## EMB2360 (Glutathione reductase, chloroplastic), Arabidopsis thaliana

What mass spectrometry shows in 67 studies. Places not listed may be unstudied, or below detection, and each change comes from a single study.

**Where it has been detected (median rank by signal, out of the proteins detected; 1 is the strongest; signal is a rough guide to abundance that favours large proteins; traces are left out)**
leaf epidermis — rank 340 of 3700 (1 study)
rosette — rank 570 of 3800 (3 studies, 410 to 730)
leaf epidermis (Arabidopsis thaliana with Fusarium graminearum) — rank 570 of 3600 (1 study)
seedling (Arabidopsis thaliana with Actinacidiphila cocklensis) — rank 500 of 2400 (1 study)
shoot — rank 700 of 4400 (5 studies, 400 to 980)
seedling (Arabidopsis thaliana with Actinacidiphila bryophytorum) — rank 520 of 2400 (1 study)
whole plant — rank 760 of 4600 (5 studies, 450 to 1000)
leaf — rank 510 of 2100 (17 studies, middle half 360 to 660)
seedling — rank 720 of 3900 (20 studies, middle half 540 to 970)
cell suspension culture — rank 950 of 4800 (1 study)
seed — rank 580 of 1400 (3 studies, 540 to 810)
cultured cells — rank 940 of 3500 (3 studies, 430 to 1500)
root — rank 1400 of 5700 (6 studies, 770 to 2500)
dry seed — rank 950 of 2800 (1 study)
mature pollen — rank 2200 of 3700 (1 study)

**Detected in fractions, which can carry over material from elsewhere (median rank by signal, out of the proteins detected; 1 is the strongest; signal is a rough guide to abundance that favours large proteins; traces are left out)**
leaf apoplast, apoplastic fluid — rank 140 of 1800 (1 study)
leaf, apoplastic fluid — rank 120 of 1300 (1 study)
leaf apoplast, apoplastic fluid (Arabidopsis thaliana with Albugo laibachii) — rank 180 of 2000 (1 study)
leaf apoplast, apoplastic fluid (Arabidopsis thaliana with Albugo candida) — rank 260 of 2000 (1 study)
leaf, chloroplasts — rank 220 of 1400 (1 study)
leaf, soluble fraction — rank 260 of 2000 (2 studies, 46 to 480)
cotyledon, soluble fraction — rank 350 of 1800 (1 study)
cell suspension culture, soluble fraction — rank 760 of 6000 (1 study)
hypocotyl, cytosol — rank 560 of 2900 (1 study)
seed, polysomes — rank 880 of 5300 (1 study)
seed, monosomes — rank 1400 of 6300 (1 study)

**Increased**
Cvi-0 vs Col-0, imbibed seeds, monosomal fraction — seeds of Arabidopsis thaliana accession Cvi-0 vs seeds of Arabidopsis thaliana accession Col-0 — 3.2× (n=3)
Cvi-0 vs Col-0, imbibed seeds, polysomal fraction — seeds of Arabidopsis thaliana accession Cvi-0 vs seeds of Arabidopsis thaliana accession Col-0 — 2.2× (n=3)
48 h white light vs 0 h (etiolated) — whole seedlings of Arabidopsis thaliana Col-0 grown 3 days in the dark — 1.5× (n=3)
72 h white light vs 0 h (etiolated) — whole seedlings of Arabidopsis thaliana Col-0 grown 3 days in the dark — 1.7× (n=3)
96 h white light vs 0 h (etiolated) — whole seedlings of Arabidopsis thaliana Col-0 grown 3 days in the dark — 1.8× (n=3)
chs5 mutant vs Col-0 wild type, both mock-inoculated — axenic Arabidopsis thaliana seedlings grown in vitro for 24 days — 1.7× (n=3)
carbon starvation vs control with carbon — Arabidopsis thaliana Col-0 plants — 1.7× (n=4)

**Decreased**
48 h vs 26 h after imbibition — seeds of Arabidopsis thaliana Col-0 — 1.9× (n=3)
imbibed (48 h) vs freshly harvested seeds, polysomal fraction — seeds of Arabidopsis thaliana accession Col-0 — 5.4× (n=3)